== Dmel\CG43736 Uncharacterized protein, isoform I in Drosophila melanogaster ==

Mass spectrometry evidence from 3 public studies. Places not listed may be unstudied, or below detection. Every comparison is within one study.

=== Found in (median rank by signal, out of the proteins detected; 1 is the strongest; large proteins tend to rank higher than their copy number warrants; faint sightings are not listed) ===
- prepupa: #2700 of 6900 (1 study)
- larva: #3300 of 5000 (1 study)

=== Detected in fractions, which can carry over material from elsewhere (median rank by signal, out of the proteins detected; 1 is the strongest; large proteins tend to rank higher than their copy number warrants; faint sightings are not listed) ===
- Kc167 cells, nucleus: #840 of 3600 (1 study)

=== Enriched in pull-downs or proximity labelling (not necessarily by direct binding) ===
- NTAP-Ph pull-down vs mock pull-down, in anti-protein A pull-downs from cryo-milled Drosophila melanogaster embryos: 2.2-fold (n=3)